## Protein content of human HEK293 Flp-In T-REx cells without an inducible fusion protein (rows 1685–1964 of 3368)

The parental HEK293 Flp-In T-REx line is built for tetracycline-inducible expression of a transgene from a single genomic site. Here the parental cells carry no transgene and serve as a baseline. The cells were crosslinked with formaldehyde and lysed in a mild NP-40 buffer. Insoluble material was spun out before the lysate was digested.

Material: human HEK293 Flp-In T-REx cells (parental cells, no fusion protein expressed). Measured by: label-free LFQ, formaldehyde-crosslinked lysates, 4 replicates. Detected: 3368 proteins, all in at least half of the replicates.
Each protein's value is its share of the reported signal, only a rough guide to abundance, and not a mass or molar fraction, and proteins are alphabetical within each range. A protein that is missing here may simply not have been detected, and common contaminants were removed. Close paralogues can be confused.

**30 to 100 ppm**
AAMP (Angio-associated migratory cell protein); ABI1 (Abl interactor 1); ADAM10 (Disintegrin and metalloproteinase domain-containing protein 10); ADI1 (Acireductone dioxygenase); ANAPC7 (Anaphase-promoting complex subunit 7); APEH (Acylamino-acid-releasing enzyme); APP (Amyloid-beta precursor protein); ARG2 (Arginase-2, mitochondrial); ARHGAP17 (Rho GTPase-activating protein 17); ARL2 (ADP-ribosylation factor-like protein 2); ARL3 (ADP-ribosylation factor-like protein 3); ARL8A (ADP-ribosylation factor-like protein 8A); ARMC6 (Armadillo repeat-containing protein 6); ATP6AP2 (Renin receptor).
ATP6V0A1 (V-type proton ATPase 116 kDa subunit a 1); ATP6V0D1 (V-type proton ATPase subunit d 1); BCKDHB (2-oxoisovalerate dehydrogenase subunit beta, mitochondrial); BLVRB (Flavin reductase (NADPH)); BRD2 (Bromodomain-containing protein 2); CALD1 (Caldesmon); CAMLG (Guided entry of tail-anchored proteins factor CAMLG); CARS1 (Cysteine--tRNA ligase, cytoplasmic); CASP3 (Caspase-3); CDC123 (Translation initiation factor eIF2 assembly protein); CDC45 (Cell division control protein 45 homolog); CDC73 (Parafibromin); CFL2 (Cofilin-2); CHID1 (Chitinase domain-containing protein 1).
CKS1B (Cyclin-dependent kinases regulatory subunit 1); CLNS1A (Methylosome subunit pICln); CNPY3 (Protein canopy homolog 3); COA7 (Cytochrome c oxidase assembly factor 7); COASY (Bifunctional coenzyme A synthase); COPS7A (COP9 signalosome complex subunit 7a); COPS8 (COP9 signalosome complex subunit 8); COQ7 (NADPH-dependent 3-demethoxyubiquinone 3-hydroxylase, mitochondrial); CORO1B (Coronin-1B); COTL1 (Coactosin-like protein); CPNE1 (Copine-1); CSNK2A2 (Casein kinase II subunit alpha'); CSRP2 (Cysteine and glycine-rich protein 2); CTBP2 (C-terminal-binding protein 2).
CTNNB1 (Catenin beta-1); CYFIP2 (Cytoplasmic FMR1-interacting protein 2); CZIB (CXXC motif containing zinc binding protein); DBN1 (Drebrin); DCAF7 (DDB1- and CUL4-associated factor 7); DDI2 (Protein DDI1 homolog 2); DDX39A (ATP-dependent RNA helicase DDX39A); DFFA (DNA fragmentation factor subunit alpha); DHFR (Dihydrofolate reductase); DHRS7 (Dehydrogenase/reductase SDR family member 7); DNAJC10 (DnaJ homolog subfamily C member 10); DNAJC3 (DnaJ homolog subfamily C member 3); DPM3 (Dolichol-phosphate mannosyltransferase subunit 3); DPP3 (Dipeptidyl peptidase 3).
DRG2 (Developmentally-regulated GTP-binding protein 2); EARS2 (Nondiscriminating glutamyl-tRNA synthetase EARS2, mitochondrial); ECD (Protein ecdysoneless homolog); EEF1E1 (Eukaryotic translation elongation factor 1 epsilon-1); EFNB1 (Ephrin-B1); EIF2AK2 (Interferon-induced, double-stranded RNA-activated protein kinase); EIF2B2 (Translation initiation factor eIF2B subunit beta); EMC4 (ER membrane protein complex subunit 4); ERAL1 (GTPase Era, mitochondrial); ERH (Enhancer of rudimentary homolog); ERLIN1 (Erlin-1); EXOC7 (Exocyst complex component 7); FADS2 (Acyl-CoA 6-desaturase); FAF1 (FAS-associated factor 1).
FAHD2A/FAHD2B (Oxaloacetate tautomerase FAHD2A, mitochondrial); FAM50A (Protein FAM50A); FASTKD2 (FAST kinase domain-containing protein 2, mitochondrial); FBL (rRNA 2'-O-methyltransferase fibrillarin); FNDC3A (Fibronectin type-III domain-containing protein 3A); GALNT7 (N-acetylgalactosaminyltransferase 7); GDPD1 (Lysophospholipase D GDPD1); GHITM (Growth hormone-inducible transmembrane protein); GINS4 (DNA replication complex GINS protein SLD5); GIPC1 (PDZ domain-containing protein GIPC1); GLG1 (Golgi apparatus protein 1); GLUL (Glutamine synthetase); GMDS (GDP-mannose 4,6 dehydratase); GNA13 (Guanine nucleotide-binding protein subunit alpha-13).
GNG5 (Guanine nucleotide-binding protein G(I)/G(S)/G(O) subunit gamma-5); GOSR1 (Golgi SNAP receptor complex member 1); GPD1L (Glycerol-3-phosphate dehydrogenase 1-like protein); GPHN (Gephyrin); GSK3B (Glycogen synthase kinase-3 beta); GSS (Glutathione synthetase); GSTM3 (Glutathione S-transferase Mu 3); GTF2F2 (General transcription factor IIF subunit 2); GTPBP1 (GTP-binding protein 1); HDAC1 (Histone deacetylase 1); HDGFL2 (Hepatoma-derived growth factor-related protein 2); HEBP1 (Heme-binding protein 1); HEBP2 (Heme-binding protein 2); HECTD1 (E3 ubiquitin-protein ligase HECTD1).
HELLS (Lymphoid-specific helicase); HNRNPA3 (Heterogeneous nuclear ribonucleoprotein A3); HNRNPDL (Heterogeneous nuclear ribonucleoprotein D-like); HSDL1 (Inactive hydroxysteroid dehydrogenase-like protein 1); HSPA14 (Heat shock 70 kDa protein 14); HTATSF1 (17S U2 SnRNP complex component HTATSF1); IKBIP (Inhibitor of nuclear factor kappa-B kinase-interacting protein); IPO9 (Importin-9); IRGQ (Immunity-related GTPase family Q protein); ISCU (Iron-sulfur cluster assembly enzyme ISCU); JAGN1 (Protein jagunal homolog 1); KIAA2013 (Uncharacterized protein KIAA2013); KPNA4 (Importin subunit alpha-3); KYAT3 (Kynurenine--oxoglutarate transaminase 3).
LACTB2 (Endoribonuclease LACTB2); LAMTOR1 (Ragulator complex protein LAMTOR1); LMNB2 (Lamin-B2); LNPEP (Leucyl-cystinyl aminopeptidase); LPCAT1 (Lysophosphatidylcholine acyltransferase 1); LSR (Lipolysis-stimulated lipoprotein receptor); LYPLA1 (Acyl-protein thioesterase 1); LYPLAL1 (Lysophospholipase-like protein 1); MAIP1 (m-AAA protease-interacting protein 1, mitochondrial); MAN2B1 (Lysosomal alpha-mannosidase); MAP2K2 (Dual specificity mitogen-activated protein kinase kinase 2); MARCHF5 (E3 ubiquitin-protein ligase MARCHF5); MCCC1 (Methylcrotonoyl-CoA carboxylase subunit alpha, mitochondrial); MCU (Calcium uniporter protein, mitochondrial).
MDN1 (Midasin); ME1 (NADP-dependent malic enzyme); MGAT2 (Alpha-1,6-mannosyl-glycoprotein 2-beta-N-acetylglucosaminyltransferase); MICOS13 (MICOS complex subunit MIC13); MMS19 (MMS19 nucleotide excision repair protein homolog); MOB1B/MOB1A (MOB kinase activator 1B); MOV10 (Helicase MOV-10); MPC2 (Mitochondrial pyruvate carrier 2); MRPL10 (Large ribosomal subunit protein uL10m); MRPL18 (Large ribosomal subunit protein uL18m); MRPL21 (Large ribosomal subunit protein bL21m); MRPL42 (Large ribosomal subunit protein mL42); MRPL50 (Large ribosomal subunit protein mL50); MRPS10 (Small ribosomal subunit protein uS10m).
MRPS11 (Small ribosomal subunit protein uS11m); MRPS14 (Small ribosomal subunit protein uS14m); MRPS24 (Small ribosomal subunit protein uS3m); MRTO4 (mRNA turnover protein 4 homolog); MTARC1 (Mitochondrial amidoxime-reducing component 1); MTPAP (Poly(A) RNA polymerase, mitochondrial); MYCBP (c-Myc-binding protein); NCDN (Neurochondrin); NDUFA2 (NADH dehydrogenase [ubiquinone] 1 alpha subcomplex subunit 2); NDUFA7 (NADH dehydrogenase [ubiquinone] 1 alpha subcomplex subunit 7); NDUFAF1 (Complex I intermediate-associated protein 30, mitochondrial); NDUFB5 (NADH dehydrogenase [ubiquinone] 1 beta subcomplex subunit 5, mitochondrial); NDUFB8 (NADH dehydrogenase [ubiquinone] 1 beta subcomplex subunit 8, mitochondrial); NDUFS4 (NADH dehydrogenase [ubiquinone] iron-sulfur protein 4, mitochondrial).
NFXL1 (NF-X1-type zinc finger protein NFXL1); NIPSNAP3A (Protein NipSnap homolog 3A); NOTCH2 (Neurogenic locus notch homolog protein 2); NPC2 (NPC intracellular cholesterol transporter 2); NT5C3A (Cytosolic 5'-nucleotidase 3A); NT5C3B (7-methylguanosine phosphate-specific 5'-nucleotidase); NT5DC1 (5'-nucleotidase domain-containing protein 1); NT5DC3 (5'-nucleotidase domain-containing protein 3); NTMT1 (N-terminal Xaa-Pro-Lys N-methyltransferase 1); NUDT21 (Cleavage and polyadenylation specificity factor subunit 5); NUP62 (Nuclear pore glycoprotein p62); OGA (Protein O-GlcNAcase); OSBPL11 (Oxysterol-binding protein-related protein 11); P4HA2 (Prolyl 4-hydroxylase subunit alpha-2).
PAK4 (Serine/threonine-protein kinase PAK 4); PDCD10 (Programmed cell death protein 10); PDCL3 (Phosducin-like protein 3); PDS5A (Sister chromatid cohesion protein PDS5 homolog A); PDXP (Chronophin); PELO (Protein pelota homolog); PFDN4 (Prefoldin subunit 4); PHPT1 (14 kDa phosphohistidine phosphatase); PIGT (GPI-anchor transamidase component PIGT); PLCG1 (1-phosphatidylinositol 4,5-bisphosphate phosphodiesterase gamma-1); PLPBP (Pyridoxal phosphate homeostasis protein); PODXL (Podocalyxin); POLA1 (DNA polymerase alpha catalytic subunit); POLR2E (DNA-directed RNA polymerases I, II, and III subunit RPABC1).
PON2 (Serum paraoxonase/arylesterase 2); PPIH (Peptidyl-prolyl cis-trans isomerase H); PPME1 (Protein phosphatase methylesterase 1); PPP4R3A (Serine/threonine-protein phosphatase 4 regulatory subunit 3A); PPP6C (Serine/threonine-protein phosphatase 6 catalytic subunit); PPP6R3 (Serine/threonine-protein phosphatase 6 regulatory subunit 3); PRKAG1 (5'-AMP-activated protein kinase subunit gamma-1); PRPS2 (Ribose-phosphate pyrophosphokinase 2); PRRC1 (Protein PRRC1); PSME1 (Proteasome activator complex subunit 1); QTRT1 (Queuine tRNA-ribosyltransferase catalytic subunit 1); RAB23 (Ras-related protein Rab-23); RAB29 (Ras-related protein Rab-7L1); RAB34 (Ras-related protein Rab-34).
RAB3GAP1 (Rab3 GTPase-activating protein catalytic subunit); RAB5B (Ras-related protein Rab-5B); RARS2 (Probable arginine--tRNA ligase, mitochondrial); RBM3 (RNA-binding protein 3); RBX1 (E3 ubiquitin-protein ligase RBX1); RDH14 (Retinol dehydrogenase 14); REEP4 (Receptor expression-enhancing protein 4); RER1 (Protein RER1); RFC3 (Replication factor C subunit 3); RFC5 (Replication factor C subunit 5); RHOT1 (Mitochondrial Rho GTPase 1); RIDA (2-iminobutanoate/2-iminopropanoate deaminase); RNASEH2B (Ribonuclease H2 subunit B); RPL36AL/RPL36A (Ribosomal protein eL42-like).
RPS27L (Ribosomal protein eS27-like); RTCA (RNA 3'-terminal phosphate cyclase); RTRAF (RNA transcription, translation and transport factor protein); RUFY1 (RUN and FYVE domain-containing protein 1); SCARB1 (Scavenger receptor class B member 1); SCARB2 (Lysosome membrane protein 2); SCCPDH (Saccharopine dehydrogenase-like oxidoreductase); SCPEP1 (Retinoid-inducible serine carboxypeptidase); SEC11A (Signal peptidase complex catalytic subunit SEC11A); SF3B6 (Splicing factor 3B subunit 6); SFT2D3 (Vesicle transport protein SFT2C); SFXN4 (Sideroflexin-4); SGPL1 (Sphingosine-1-phosphate lyase 1); SH3GLB1 (Endophilin-B1).
SLC1A3 (Excitatory amino acid transporter 1); SLC27A2 (Long-chain fatty acid transport protein 2); SLC35B2 (Adenosine 3'-phospho 5'-phosphosulfate transporter 1); SNAP23 (Synaptosomal-associated protein 23); SNRPA (U1 small nuclear ribonucleoprotein A); SNRPD1 (Small nuclear ribonucleoprotein Sm D1); SNRPE (Small nuclear ribonucleoprotein E); SNX5 (Sorting nexin-5); SRI (Sorcin); SRSF11 (Serine/arginine-rich splicing factor 11); STAM (Signal transducing adapter molecule 1); STRN (Striatin); STXBP3 (Syntaxin-binding protein 3); SYNJ2BP (Synaptojanin-2-binding protein).
TAP2 (Antigen peptide transporter 2); TARDBP (TAR DNA-binding protein 43); TBC1D4 (TBC1 domain family member 4); TCEA1 (Transcription elongation factor A protein 1); TEX264 (Testis-expressed protein 264); THOC3 (THO complex subunit 3); TIPRL (TIP41-like protein); TMED1 (Transmembrane emp24 domain-containing protein 1); TMEM109 (Voltage-gated monoatomic cation channel TMEM109); TMEM30A (Cell cycle control protein 50A); TMEM70 (Transmembrane protein 70, mitochondrial); TMT1A (Thiol S-methyltransferase TMT1A); TMX2 (Thioredoxin-related transmembrane protein 2); TNPO3 (Transportin-3).
TOR1A (Torsin-1A); TPM4 (Tropomyosin alpha-4 chain); TPP1 (Tripeptidyl-peptidase 1); TRUB1 (Pseudouridylate synthase TRUB1); TSG101 (Tumor susceptibility gene 101 protein); TSPAN3 (Tetraspanin-3); TTC4 (Tetratricopeptide repeat protein 4); UAP1 (UDP-N-acetylhexosamine pyrophosphorylase); UBE2E1 (Ubiquitin-conjugating enzyme E2 E1); UBE2G2 (Ubiquitin-conjugating enzyme E2 G2); UBE4A (Ubiquitin conjugation factor E4 A); UBQLN2 (Ubiquilin-2); UBQLN4 (Ubiquilin-4); UCHL3 (Ubiquitin carboxyl-terminal hydrolase isozyme L3).
UCK2 (Uridine-cytidine kinase 2); UFD1 (Ubiquitin recognition factor in ER-associated degradation protein 1); UGDH (UDP-glucose 6-dehydrogenase); UQCC1 (Ubiquinol-cytochrome c reductase complex assembly factor 1); USP7 (Ubiquitin carboxyl-terminal hydrolase 7); VAMP8 (Vesicle-associated membrane protein 8); VPS45 (Vacuolar protein sorting-associated protein 45); VPS4B (Vacuolar protein sorting-associated protein 4B); WARS2 (Tryptophan--tRNA ligase, mitochondrial); XPNPEP3 (Xaa-Pro aminopeptidase 3); XRN2 (5'-3' exoribonuclease 2); YIF1B (Protein YIF1B); YKT6 (Synaptobrevin homolog YKT6); YTHDC2 (3'-5' RNA helicase YTHDC2).